Equus caballus CD34 CD34 molecule

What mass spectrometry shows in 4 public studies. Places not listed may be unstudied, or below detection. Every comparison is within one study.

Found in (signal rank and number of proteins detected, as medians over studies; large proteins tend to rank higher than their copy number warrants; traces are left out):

* common digital extensor tendon; no. 330 of 3800 (1 study)
* superficial digital flexor tendon; no. 370 of 4600 (1 study)
* deep digital flexor tendon; no. 490 of 3900 (1 study)
* right ventricle; no. 1100 of 4600 (1 study)
* right atrium; no. 1200 of 3900 (2 studies, 1000 to 1400)
* left atrium; no. 1300 of 3100 (3 studies, 990 to 1700)
* left ventricle; no. 1500 of 3600 (2 studies, 1200 to 1700)